2-iminobutanoate/2-iminopropanoate deaminase (A0ABI7YKF6), Felis catus

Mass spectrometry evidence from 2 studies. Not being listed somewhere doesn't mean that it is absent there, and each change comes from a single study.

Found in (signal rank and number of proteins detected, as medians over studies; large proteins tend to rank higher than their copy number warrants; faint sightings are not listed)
  renal cortex | no. 430 of 2600 (1 study)
  renal medulla | no. 580 of 2400 (1 study)
  brain | no. 870 of 1300 (1 study)